At1g61990/F8K4_18 (MTERF13), Arabidopsis thaliana [O80704]

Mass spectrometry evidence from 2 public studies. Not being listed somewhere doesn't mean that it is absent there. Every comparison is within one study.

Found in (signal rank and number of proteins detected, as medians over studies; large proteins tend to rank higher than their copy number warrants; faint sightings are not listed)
seed  rank 3700 of 7800 (1 study)

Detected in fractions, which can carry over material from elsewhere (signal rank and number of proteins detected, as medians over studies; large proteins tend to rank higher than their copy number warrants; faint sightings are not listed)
seed, polysomes  rank 1600 of 6400 (1 study)

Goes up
seeds of Arabidopsis thaliana accession Col-0 | imbibed (48 h) vs after-ripened seeds, monosomal fraction | 2.9x (n=3)
seeds of Arabidopsis thaliana accession Cvi-0 | imbibed (48 h) vs after-ripened seeds, monosomal fraction | 7.4x (n=3)